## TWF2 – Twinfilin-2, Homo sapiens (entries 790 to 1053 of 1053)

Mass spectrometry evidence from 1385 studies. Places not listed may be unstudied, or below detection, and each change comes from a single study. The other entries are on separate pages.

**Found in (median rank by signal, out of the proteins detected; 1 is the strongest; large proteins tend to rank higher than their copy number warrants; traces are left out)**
- vertebra bone marrow  #3100 of 5400 (1 study)
- nasal epithelium ALI culture  #2800 of 4300 (1 study)
- nasal epithelium ALI culture (Homo sapiens with Severe acute respiratory syndrome coronavirus 2)  #2800 of 4300 (1 study)
- transplanted colon organoids  #3000 of 4700 (1 study)
- kidney tubules  #3100 of 5000 (1 study)
- iPSC-derived midbrain progenitor cells  #3700 of 6700 (1 study)
- RH36 cells  #2900 of 4300 (1 study)
- K029A cells  #3700 of 6600 (1 study)
- anterior lens capsule  #3400 of 5500 (1 study)
- Mast97 cells  #4400 of 8700 (1 study)
- NCI-H929 cells  #4400 of 8500 (1 study)
- N/TERT-1 keratinocytes  #4100 of 6900 (1 study)
- NCI-H660 cells  #4900 of 9500 (1 study)
- MAST109 cells  #4900 of 8700 (1 study)
- JJN-3 cells  #4900 of 8400 (1 study)
- KCNR cells  #5000 of 8700 (1 study)
- valve interstitial cells  #4700 of 7600 (1 study)
- MCF7 and T47D cells  #4900 of 7400 (1 study)
- D283 Med cells  #5900 of 9600 (1 study)

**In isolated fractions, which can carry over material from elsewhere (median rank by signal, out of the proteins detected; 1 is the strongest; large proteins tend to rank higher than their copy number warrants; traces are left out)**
- PC-3 cells, extracellular vesicles  #120 of 3600 (1 study)
- neutrophils, cytosol  #180 of 1500 (1 study)
- THP-1 macrophages, culture medium  #160 of 1100 (2 studies)
- THP-1 cells, culture medium  #220 of 2000 (1 study)
- MCF-12F cells, mitochondria  #240 of 2100 (1 study)
- MDA-MB-231 cells, sheddome supernatant  #260 of 2100 (1 study)
- U937 cells, culture medium  #280 of 2100 (1 study)
- platelets, extracellular vesicles  #180 of 810 (1 study)
- LS1034 cells, culture medium  #480 of 5700 (1 study)
- HCT116 cells, cytoplasm  #340 of 2700 (1 study)
- fibroblasts, culture medium  #280 of 1700 (1 study)
- PANC-1 cells, culture medium  #360 of 2800 (1 study)
- engineered vascular tissue, ECM-enriched extract (guanidine)  #600 of 7800 (1 study)
- SW480 cells, culture medium  #510 of 5100 (1 study)
- blood plasma, depleted of abundant proteins  #400 of 3000 (3 studies, 230 to 690)
- HUVEC, culture medium  #460 of 3100 (1 study)
- platelets, secretome  #380 of 1900 (1 study)
- leukocyte- and platelet-rich fibrin, culture medium  #260 of 900 (1 study)
- MDA-MB-231 cells, cytosol  #560 of 4200 (1 study)
- WI-26 fibroblasts, culture medium  #390 of 2000 (1 study)
- engineered vascular tissue, soluble extract  #800 of 8100 (1 study)
- fibroblasts, cytosol (Homo sapiens with Murine respirovirus)  #690 of 5900 (1 study)
- IMR-90 cells, soluble fraction  #790 of 7100 (1 study)
- fibroblasts, cytosol  #730 of 6100 (1 study)
- dental pulp stem cells, culture medium  #460 of 2300 (1 study)
- MIA PaCa-2 cells, culture medium  #500 of 2600 (1 study)
- adipocytes, culture medium  #400 of 1600 (1 study)
- MDS-L cells, nucleus  #500 of 2400 (1 study)
- cerebral cortex, insoluble fraction  #350 of 1200 (1 study)
- bronchoalveolar lavage fluid, depleted of abundant proteins  #420 of 1700 (1 study)
- glioblastoma cells, culture medium  #500 of 2300 (2 studies, 380 to 610)
- 3D bone model, culture medium  #500 of 2300 (1 study)
- HL-60 cells, nucleus  #390 of 1300 (1 study)
- RKO cells, culture medium  #520 of 2200 (1 study)
- trophectoderm stem cells, extracellular vesicles  #560 of 2300 (1 study)
- induced pluripotent stem cells, culture medium  #460 of 1600 (1 study)
- C91/PL cells, virions (Homo sapiens with Human T-lymphotropic virus 1)  #540 of 2100 (1 study)
- iPSC-derived astrocytes, extracellular vesicles  #720 of 3600 (1 study)
- brain microvascular endothelial cells, culture medium  #510 of 1700 (1 study)
- MOLM-14 cells, extracellular vesicles  #660 of 2800 (1 study)
- iPSC-derived astrocytes, extracellular vesicles (Homo sapiens with JC polyomavirus)  #750 of 3600 (1 study)
- stem cells from human exfoliated deciduous teeth, culture medium  #580 of 2100 (1 study)
- bone marrow mesenchymal stromal cells, culture medium  #560 of 1900 (1 study)
- frontal cortex, sarkosyl-insoluble fraction  #610 of 2100 (1 study)
- cerebral cortex, synaptoneurosomes  #970 of 5400 (1 study)
- HEK293F cells, cytoplasm  #1000 of 5700 (1 study)
- foreskin fibroblasts, cytoplasm  #1000 of 5900 (1 study)
- seminal plasma, extracellular vesicles  #650 of 2200 (1 study)
- U2OS cells, mitochondrial membranes  #820 of 3600 (1 study)
- LoVo cells, culture medium  #630 of 2100 (1 study)
- KE-37 cells, centrosomes  #770 of 3000 (1 study)
- HEK293 cells, cytosol  #840 of 3500 (1 study)
- HCT116 cells, culture medium  #700 of 2400 (2 studies, 690 to 710)
- BLaER1 cells, chromatin  #990 of 4800 (1 study)
- brain microvascular endothelial cells, extracellular vesicles  #770 of 2900 (1 study)
- pancreatic ductal adenocarcinoma cells, secretome  #850 of 3100 (1 study)
- angular gyrus, Sarkosyl-soluble fraction  #990 of 4000 (1 study)
- ascites, extracellular vesicles  #860 of 2900 (1 study)
- MDA-MB-231 cells, nucleus  #1100 of 4600 (1 study)
- HEK293 cells, soluble fraction  #1000 of 4200 (1 study)
- pancreatic cancer cell lines, culture medium  #1000 of 4100 (1 study)
- NB-EBC1 cells, plasma membrane  #1200 of 5000 (1 study)
- Jurkat cells, extracellular vesicles  #1100 of 4600 (1 study)
- LNCaP cells, extracellular vesicles  #1000 of 3800 (1 study)
- BEAS-2B cells, cytoplasm  #1100 of 3800 (1 study)
- HCT116 cells, nucleus  #1000 of 3500 (3 studies, 370 to 1300)
- K562 cells, lysosomal insoluble fraction  #1000 of 3600 (1 study)
- HCT116 cells, membranes  #1100 of 3800 (1 study)
- metastatic melanoma tissue, extracellular vesicles  #1500 of 6000 (1 study)
- neuroblastoma xenograft, plasma membrane  #1300 of 4400 (1 study)
- lung cancer cell lines, culture medium  #1200 of 4100 (1 study)
- NGP cells, plasma membrane  #1400 of 5500 (1 study)
- A549 cells, early endosomes (Homo sapiens with Influenza A virus)  #1900 of 7400 (1 study)
- HEK293T cells, microsomes  #1800 of 6400 (1 study)
- A549 cells, late endosomes (Homo sapiens with Influenza A virus)  #2000 of 7200 (1 study)

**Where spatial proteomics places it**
- cytoplasm  MRC-5 cells, fibroblasts
- cytosol  HFFF2 cells, CFBE41o- cells, A549 cells

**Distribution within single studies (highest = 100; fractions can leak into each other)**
- thyroid cancer cells 100, haematopoietic and lymphoid cancer cell lines 63, kidney cancer cell lines 60, skin cancer cell lines 58, down to bone cancer cell lines 25
- SK-BR-3 cells 100, BT-549 cells 87, HCC1187 cells 86, HCC1569 cells 81, down to LCC2 cells 41
- CAL-51 cells 100, SUM149PT cells 85, HCC1143 cells 76, BT-20 cells 65, down to MCF7 cells 39
- liver sinusoidal endothelial cells 100, Kupffer cells 99, hepatic stellate cells 40, hepatocytes 14
- foreskin fibroblasts 100, induced pluripotent stem cells 56, embryoid bodies 41
- foreskin fibroblasts 100, embryonic stem cells 69, embryoid bodies 57
- U-937 cells 100, SKM-1 cells 94, MOLM-13 cells 92, SIG-M5 cells 83, down to KG-1a cells 34
- G-361 cells 100, A375 cells 94, RPMI-7951 cells 80, SK-MEL-3 cells 52, down to SH-4 cells 43
- TALL-104 cells 100, MOLT-13 cells 70, SEM cells 67, P12-ICHIKAWA cells 65, down to REH cells 32
- COR-L24 cells 100, SU.86.86 cells 90, KYSE-270 cells 62, TT cells 30
- foreskin fibroblasts 100, 2102Ep cells 58, embryonic stem cells 39
- HFE cells 100, MKN cells 63, NUGC cells 37
- HUVEC 100, iPSC-derived endothelial cells 85, induced pluripotent stem cells 25
- fractions of trophectoderm stem cells: extracellular vesicles 100, whole 51, nanovesicles 30
- Jurkat cells 100, SK-N-AS cells 78, HEK293T cells 48, CAL-33 cells 39
- stromal vascular fraction 100, white adipose tissue 70, adipocytes 38
- HuH-6 cells 100, HLF cells 93, HepG2 cells 82, HLE cells 81, down to HuH-1 cells 25
- SK-MEL-147 cells 100, Jurkat cells 85, NCI-H2030 cells 74, SK-MEL-2 cells 71, down to A431 cells 25
- pancreatic cancer cell lines culture medium 100, lung cancer cell lines culture medium 73, cancer-associated fibroblasts culture medium 73, colorectal cancer cell lines culture medium 57
- HPAC cells 100, AsPC-1 cells 86, SW1990 cells 81, PANC-1 cells 36, down to Panc 10.05 cells 10
- A549 cells 100, GAMG cells 63, RKO cells 63, HepG2 cells 49, down to MCF7 cells 7
- Huh-6 cells 100, HLF cells 93, HepG2 cells 82, HLE cells 81, down to HuH-1 cells 25
- NCI-H23 cells culture medium 100, NCI-H1975 cells culture medium 96, NCI-H1437 cells culture medium 41
- astrocytes membranes 100, GIN28 cells membranes 99, GIN8 cells membranes 84, GIN31 cells membranes 37
- KURAMOCHI cells 100, JHOC-5 cells 88, ES-2 cells 84, NIH:OVCAR-3 cells 83, down to OVSAHO cells 44
- MCF-12F cells mitochondria 100, MDA-MB-231 cells mitochondria 2, T47D cells mitochondria 1
- BT-549 cells 100, MDA-MB-231 cells 35, MCF10A cells 29
- fractions of HEK293T cells: whole 100, microsomes 74, REEP5-positive ER membrane vesicles 23

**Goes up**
- PeS-9 (4 µM, 48 h) vs DMSO vehicle [human 22Rv1 prostate cancer cells]: 2.4x (n=3)
- doxycycline-induced EWSR1-FLI1 knockdown vs untreated [human A673 Ewing sarcoma cells with doxycycline-inducible EWSR1-FLI1 shRNA]: 1.5x (n=3)
- ulcerative colitis affected area vs control [ascending colon biopsies from pediatric patients]: 2x (n=30)
- activated platelet-rich plasma vs platelet-poor plasma [blood plasma fractions of elderly patients after depletion of abundant proteins]: 5.9x (n=32)
- BT-549 triple-negative breast cancer cells vs non-tumorigenic MCF-10A cells [human BT-549 breast cancer cells vs human MCF-10A breast epithelial cells]: 3.5x (n=9)
- SARS-CoV-2 infection (24 h) vs mock [human Calu-3 cells]: 1.9x (n=3)
- hESC-macrophage engraftment vs no macrophages, day 3 [engineered cardiac microtissues from human embryonic stem cell-derived cardiomyocytes and fibroblasts]: 2.5x (n=7)
- hESC-macrophage engraftment vs no macrophages, day 14 [engineered cardiac microtissues from human embryonic stem cell-derived cardiomyocytes and fibroblasts]: 1.8x (n=9)
- subarachnoid hemorrhage vs control [cerebrospinal fluid from human patients]: 2.2x (n=4)
- Barrett's esophagus vs normal esophagus [esophageal biopsies from humans]: 2.4x (n=5)
- 5 µM FRB44 vs untreated [patient-derived GNS166 glioma stem cells cultured as adherent neural stem cell cultures]: 1.7x (n=4)
- MG132 vs DMSO in cysteine-free medium [human HEK293T cells]: 1.6x (n=4)
- sodium butyrate (0.5 mM, 5 days) vs undifferentiated [human HL-60 clone 15 cells]: 1.6x (n=4)
- sodium butyrate plus IL-5 (5 days) vs undifferentiated [human HL-60 clone 15 cells]: 1.7x (n=4)
- serum starvation (0.01% FBS, 1 day) vs complete medium [proliferative early-passage human IMR90 lung fibroblasts]: 1.6x (n=3)
- 9 days of differentiation vs undifferentiated iPSCs [human iPSC-derived NGN2-induced glial-free excitatory neurons (igNeurons) differentiated from iPSCs]: 1.6x (n=3)
- day 40 neurons vs undifferentiated iPSCs [human iPSC-derived NGN2-induced glial-free excitatory neurons (igNeurons) differentiated from iPSCs]: 1.9x (n=3)
- iPSC-derived endothelial cells (day 21) vs undifferentiated iPSCs [human iPSC-derived endothelial cells vs human induced pluripotent stem cells]: 3.4x (n=3)
- day 17 of differentiation vs day 0 [human induced pluripotent stem cells differentiated into keratinocytes in culture]: 1.9x (n=5)
- chronic BRAF-inhibitor resistant vs parental, both DMSO-treated [human K029A melanoma cells]: 1.8x (n=3)
- polyomavirus BK nephropathy vs stable graft function control [formalin-fixed paraffin-embedded kidney transplant biopsies from patients]: quantified only in BK nephropathy (n=5, technical repeats)
- day 34 vs day 22 of differentiation [kidney organoids differentiated from human induced pluripotent stem cells]: 1.5x (n=3)
- lymphocyte-rich hepatocellular carcinoma vs adjacent normal tissue [formalin-fixed paraffin-embedded liver tissue from patients with hepatocellular carcinoma]: 2.1x (n=13)
- severe alcohol-related hepatitis vs healthy liver [RIPA-soluble protein fraction of human liver tissue]: 2.1x (n=11)
- alcohol-related cirrhosis vs healthy liver [RIPA-soluble protein fraction of human liver tissue]: 1.6x (n=11)
- TGF-β1 (10 days) vs untreated [human MCF10A cells]: 1.9x (n=2)
- FGF2 (24 h) vs control [human MCF-7 breast cancer cells]: 1.7x (n=3)
- FGF4 (24 h) vs control [human MCF-7 breast cancer cells]: 1.6x (n=3)
- cisplatin-resistant vs cisplatin-sensitive [human MDA-MB-231 triple-negative breast cancer cells]: 1.7x (n=3)
- palbociclib (7 days) vs DMSO [serum-free culture medium of human MDA-MB-231 breast cancer cells]: 1.3x (n=3)
- day 120 vs day 40 in hSYN1::dTomato+ neurons [hSYN1::dTomato-positive cells FACS-sorted from telencephalic organoids grown from human H9 dual reporter stem cells]: 1.5x (n=3)
- acinar cell carcinoma vs normal [formalin-fixed paraffin-embedded pancreas tissue from people]: 2x (n=9)
- pancreatoblastoma vs normal [formalin-fixed paraffin-embedded pancreas tissue from people]: 2.3x (n=9)
- pancreatic ductal adenocarcinoma vs normal [formalin-fixed paraffin-embedded pancreas tissue from people]: 3.8x (n=9)
- PC3 prostate cancer cells vs benign RWPE-1 cells, both in MEM [human PC3 prostate cancer cells vs human RWPE-1 benign prostate epithelial cells]: 6.8x (n=3)
- FT671 vs DMSO, undifferentiated [human SH-SY5Y neuroblastoma cells]: 2x (n=3)
- 7 days after wounding vs 1 day after wounding [full-thickness skin biopsies from leg wounds of healthy older adults]: 1.4x (n=14)
- GPX1 shRNA knockdown vs non-targeting control shRNA [human T-5H-FC#1 myxoid liposarcoma model cells transduced with lentiviral shRNA, grown as adherent monolayer cultures]: 1.5x (n=3)
- TNF plus cycloheximide (24 h) vs before treatment [culture supernatant of human THP-1 cells]: 1.6x (n=4)
- PMA-differentiated M0 macrophages vs undifferentiated THP-1 monocytes [PMA-differentiated human THP-1 macrophages vs human THP-1 cells]: 3.2x (n=3)
- prostratin vs untreated [human U1 promonocytic cells latently infected with HIV-1]: 1.3x (n=3)
- reconditioning with whole blood vs decellularized [tissue-engineered human veins]: 1.9x (n=15)

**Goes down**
- EBV infection (2 days) vs uninfected [primary B cells isolated from human peripheral blood and cultured]: 1.5x (n=3)
- EBV infection (4 days) vs uninfected [primary B cells isolated from human peripheral blood and cultured]: 1.9x (n=3)
- EBV infection (7 days) vs uninfected [primary B cells isolated from human peripheral blood and cultured]: 2.1x (n=3)
- EBV infection (14 days) vs uninfected [primary B cells isolated from human peripheral blood and cultured]: 1.8x (n=3)
- EBV infection (28 days) vs uninfected [primary B cells isolated from human peripheral blood and cultured]: 1.8x (n=3)
- ARDS vs healthy control [sorted CD14++CD16- classical blood monocytes of adults]: 1.6x (n=4)
- adipogenic differentiation (14 days) vs undifferentiated [human bone marrow-derived mesenchymal stromal cells expanded in culture]: 1.8x (n=5)
- cortical organoids (IDMA medium) vs undifferentiated iPSCs [10-week cortical organoids differentiated from human induced pluripotent stem cells vs human induced pluripotent stem cells (UCLiOO017-A-1 line)]: 1.7x (n=3)
- cortical organoids (BrainPhys medium) vs undifferentiated iPSCs [10-week cortical organoids differentiated from human induced pluripotent stem cells vs human induced pluripotent stem cells (UCLiOO017-A-1 line)]: 1.9x (n=3)
- 30 days of differentiation vs undifferentiated stem cells [human neocortex-derived neuroepithelial stem cell cultures]: 2x (n=3)
- 60 days of differentiation vs undifferentiated stem cells [human neocortex-derived neuroepithelial stem cell cultures]: 2.1x (n=3)
- 90 days of differentiation vs undifferentiated stem cells [human neocortex-derived neuroepithelial stem cell cultures]: 1.7x (n=3)
- 120 days of differentiation vs undifferentiated stem cells [human neocortex-derived neuroepithelial stem cell cultures]: 2.1x (n=2)
- embryoid bodies vs iPSCs [embryoid bodies differentiated from human hi12 iPSCs vs human hi12 induced pluripotent stem cells]: 1.4x (n=3)
- cerebral amyloid angiopathy vs non-demented controls (Braak 0-3) [frontal cortex tissue homogenates from human donors]: 1.7x (n=5)
- cPDS vs untreated [human HEK293T cells]: 1.5x (n=5)
- iPSC 201B7 vs parental dermal fibroblasts [human induced pluripotent stem cells 201B7 vs human dermal fibroblasts HDF1388 in culture]: 2.9x (n=3)
- day 7 of differentiation vs day 0 iPSCs [human Ff-I01 iPSCs differentiated into hepatocyte-like cells in 2D culture]: 1.6x (n=3)
- day 9 of differentiation vs day 0 iPSCs [human Ff-I01 iPSCs differentiated into hepatocyte-like cells in 2D culture]: 1.3x (n=3)
- day 11 of differentiation vs day 0 iPSCs [human Ff-I01 iPSCs differentiated into hepatocyte-like cells in 2D culture]: 1.5x (n=3)
- day 13 of differentiation vs day 0 iPSCs [human Ff-I01 iPSCs differentiated into hepatocyte-like cells in 2D culture]: 1.7x (n=3)
- day 17 of differentiation vs day 0 iPSCs [human Ff-I01 iPSCs differentiated into hepatocyte-like cells in 2D culture]: 2.1x (n=2)
- ATP6V1E1 knockdown vs non-targeting control [lysosomes isolated by Lyso-IP from human K562 CRISPRi cells (total lysosomal extract)]: 1.4x (n=3)
- differentiation day 2 (48 h) vs proliferating myoblasts (day -1) [immortalized human KM155C25 skeletal muscle satellite cells]: 1.4x (n=3)
- differentiation day 3 (72 h) vs proliferating myoblasts (day -1) [immortalized human KM155C25 skeletal muscle satellite cells]: 1.6x (n=3)
- differentiation day 4 (96 h) vs proliferating myoblasts (day -1) [immortalized human KM155C25 skeletal muscle satellite cells]: 1.5x (n=3)
- day 21 neural stem cells vs day 0 iPSCs [3D neural stem cell spheroids derived from human SBAD2 iPSCs by neural induction vs human SBAD2 induced pluripotent stem cells]: 1.8x (n=5)
- 500 nM brequinar (7 days) vs DMSO [human PaTu-8902 pancreatic cancer cells]: 1.7x (n=3)
- long-term zinc treatment vs untreated [human PC-3 prostate cancer cells]: 2.5x (n=3)
- signet ring carcinoma cells vs non-cancerous epithelial cells [laser-microdissected cells from formalin-fixed prostate tissue of a patient with signet ring cell carcinoma]: 1.6x (n=3)
- day 18 vs day 0 of neuronal induction, 2D culture [human ReNcell neural stem cells differentiated into neurons]: 1.4x (n=2)
- day 8 vs day 0 of neuronal induction, 3D culture [human ReNcell neural stem cells differentiated into neurons]: 1.4x (n=2)
- day 18 vs day 0 of neuronal induction, 3D culture [human ReNcell neural stem cells differentiated into neurons]: 1.6x (n=2)
- rosiglitazone vs DMSO (8 days) [in vitro differentiated human SGBS adipocytes]: 3.5x (n=3)
- 10 µM TBBPA vs DMSO (8 days) [in vitro differentiated human SGBS adipocytes]: 3.7x (n=4)
- 10 µM TBBPS vs DMSO (8 days) [in vitro differentiated human SGBS adipocytes]: 2.6x (n=4)
- 10 µM TCBPA vs DMSO (8 days) [in vitro differentiated human SGBS adipocytes]: 2.8x (n=4)
- 10 µM TCBPS vs DMSO (8 days) [in vitro differentiated human SGBS adipocytes]: 1.8x (n=4)
- MZ1-resistant vs parental [human SUM159 breast cancer cells]: 1.5x (n=4)
- chronic vs acute stimulation at day 8 [in vitro stimulated primary human T cells]: 1.6x (n=3)
- U266 EVs vs MM.1s EVs [extracellular vesicles from human U266 multiple myeloma cells vs extracellular vesicles from human MM.1s multiple myeloma cells]: 2.8x (n=3)

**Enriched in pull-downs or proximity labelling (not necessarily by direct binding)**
- IQGAP3 promoter region 1 DNA pull-down vs control pull-down [biotinylated DNA pull-downs from nuclear extracts of human glioblastoma stem cells]: quantified only in promoter region 1 (n=2)
- IQGAP3 promoter region 2 DNA pull-down vs control pull-down [biotinylated DNA pull-downs from nuclear extracts of human glioblastoma stem cells]: quantified only in promoter region 2 (n=2)
- FLAG-BGRL pull-down vs empty vector [anti-FLAG pull-downs from human HCT116 cells]: 2.2x (n=6)
- nsp1-BioID2 pull-down vs BioID2-HA control pull-down [streptavidin pull-downs of biotinylated proteins from human HEK293 cells expressing BioID2 fusions]: quantified only in nsp1-BioID2 (n=2)
- wild-type SGTA-BioID2 vs Myc-BioID2 [streptavidin pull-downs of biotinylated proteins from SGTA-knockout human HepG2 cells expressing BioID2 fusions]: 2.3x (n=3)
- UBL+TPR mutant SGTA-BioID2 vs Myc-BioID2 [streptavidin pull-downs of biotinylated proteins from SGTA-knockout human HepG2 cells expressing BioID2 fusions]: 2.7x (n=3)
- anti-AAK1 IP from wild-type vs AAK1 knockout cells [anti-AAK1 immunoprecipitates from human hTERT RPE1 cells]: 6.3x (n=4)
- MFN2 pull-down vs IgG control pull-down, in wild-type cells [anti-MFN2 immunoprecipitations from human MShef11 embryonic stem cells vs anti-IgG control immunoprecipitations from human MShef11 embryonic stem cells]: 2.1x (n=3)
- surface-biotinylated capture vs control capture, hypoxia [streptavidin pull-downs from patient-derived glioblastoma culture U3017MG]: 6.8x (n=3)
- endocytosed biotinylated capture vs control capture, hypoxia [streptavidin pull-downs from patient-derived glioblastoma culture U3017MG]: 6.1x (n=3)
- HA-Ub-PA probe pull-down vs no-probe control [anti-HA pull-downs from human SH-SY5Y neuroblastoma cell lysates]: 2.5x (n=2)

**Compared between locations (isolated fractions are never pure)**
- embryonal carcinoma cells vs foreskin fibroblasts [Homo sapiens]: 1.6x lower (n=3)
- primary adipocytes vs stromal vascular fraction [Homo sapiens]: 2.4x lower (n=7)
- nucleus vs cytosol, resting cells [Homo sapiens CD4+ T cells]: 2.2x lower (n=3)
- membrane/organelle fraction vs cytosol, resting cells [Homo sapiens CD4+ T cells]: 2.7x lower (n=3)
- CD8+ T cells vs B cells [Homo sapiens]: 1.6x higher (n=4)
- isolated cerebral vessels vs bulk cortical tissue [cortical brain tissue of healthy adult humans]: 3x lower (n=4)
- nucleus vs cytoplasm in mock-infected cells [Homo sapiens cultured cells]: 4.6x lower (n=4)
- embryonic stem cells vs foreskin fibroblasts [Homo sapiens]: 2.5x lower (n=3)
- FOXJ1-positive vs FOXJ1-negative epithelium [laser-microdissected epithelial cells from human fallopian tube lesions and high-grade serous carcinoma]: 2.3x lower (n=25)
- fibroblastic foci vs IPF alveoli [laser-capture microdissected formalin-fixed lung tissue from humans]: 2.8x higher (n=12)
- fibroblasts vs iPSCs [Homo sapiens]: 1.8x higher (n=3)
- foreskin fibroblasts vs H9 embryonic stem cells [Homo sapiens]: 1.4x higher (n=3)
- foreskin fibroblasts vs HS980 embryonic stem cells [Homo sapiens]: 1.4x higher (n=3)
- nuclear vs cytoplasmic fraction, mock-infected [Homo sapiens foreskin fibroblasts]: 2.4x lower (n=3)
- nuclear fraction vs cytoplasmic fraction [Homo sapiens HEK293F cells]: 2.8x lower (n=4)
- microsomes vs cell lysate [human HEK293T cells expressing cleavable epitope-tagged REEP5]: 1.4x lower (n=3)
- hepatic stellate cells vs hepatocytes [Homo sapiens]: 3x higher (n=3)
- HepG2 cells vs PH5CH hepatocytes [Homo sapiens]: 1.5x higher (n=3)
- HLE cells vs PH5CH hepatocytes [Homo sapiens]: 1.5x higher (n=3)
- HUVECs vs iPSCs [Homo sapiens]: 3.9x higher (n=3)
- neurites vs somata, wild-type ZNF804A [Homo sapiens iPSC-derived cortical neurons]: 2.2x higher (n=5)
- 30,000 g pellet vs 10,000 g pellet [extracellular vesicles from conditioned medium of human Jurkat cells]: 1.7x higher (n=3)
- 100,000 g pellet vs 10,000 g pellet [extracellular vesicles from conditioned medium of human Jurkat cells]: 2.1x higher (n=3)
- KURAMOCHI vs OVSAHO cells [Homo sapiens]: 2.2x higher (n=6)
- KURAMOCHI vs CAOV3 cells [Homo sapiens]: 1.6x higher (n=6)
- liver sinusoidal endothelial cells vs hepatocytes [Homo sapiens]: 5.8x higher (n=3)
- low-density vs normal-density neutrophils, both from G-CSF-treated donors [Homo sapiens]: 1.9x lower (n=6)
- MoVes vs small EVs [extracellular vesicles from human MDA-MB-231 breast cancer cells]: 1.6x higher (n=3)
- hSYN1::dTomato+ neurons vs SOX2::EGFP+ progenitors at day 60 [Homo sapiens]: 1.4x higher (n=3)
- hSYN1::dTomato+ neurons vs SOX2::EGFP+ progenitors at day 90 [Homo sapiens]: 1.3x higher (n=3)
- hSYN1::dTomato+ neurons vs SOX2::EGFP+ progenitors at day 120 [Homo sapiens]: 1.4x higher (n=3)
- RKO cells vs iPSCs [Homo sapiens]: 1.4x higher (n=3)
- small extracellular vesicles vs cell lysate [human SW480 colorectal cancer cells]: 2.9x higher (n=3)
- large extracellular vesicles vs cell lysate [human SW480 colorectal cancer cells]: 3.2x higher (n=3)
- small membrane-bound remnants vs cell lysate [human SW480 colorectal cancer cells]: 2.1x higher (n=3)
- small extracellular vesicles vs cell lysate [human SW620 colorectal cancer cells]: 5x higher (n=3)
- large extracellular vesicles vs cell lysate [human SW620 colorectal cancer cells]: 5.7x higher (n=3)
- small membrane-bound remnants vs cell lysate [human SW620 colorectal cancer cells]: 2.5x higher (n=3)
- extracellular vesicles vs whole cell lysate [Homo sapiens trophectoderm stem cells]: 2x higher (n=6)
- white matter vs cortex in control brain [laser-microdissected formalin-fixed post-mortem human brain tissue]: 3.7x lower (n=3)

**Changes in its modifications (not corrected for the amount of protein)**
- K194 acetylation (Q6IBS0): HDAC3 knockout with catalytically inactive HDAC3 vs wild type [human HAP1 cells]: 1.5x lower (n=3)
- S167 phosphorylation (Q6IBS0): CRP-XL (10 µg/ml, 5 min) vs resting [washed blood platelets from healthy adult volunteers]: 2.6x higher (n=5)
- S349 phosphorylation (Q6IBS0): 8 days vs 0 min of differentiation [human pluripotent stem cells differentiating into cerebral organoids]: 1.3x lower (n=4)
- Y309 phosphotyrosine (Q6IBS0): CRP-XL (10 µg/ml, 5 min) vs resting [washed blood platelets from healthy adult volunteers]: 1.5x lower (n=5)
- Y309 tyrosine phosphorylation (Q6IBS0): CSK inhibitor (15 min) vs DMSO [human TMD8 B-cell lymphoma cells]: 2.4x higher (n=3)
- Y309 tyrosine phosphorylation (Q6IBS0): CSK inhibitor (120 min) vs DMSO [human TMD8 B-cell lymphoma cells]: 1.6x lower (n=3)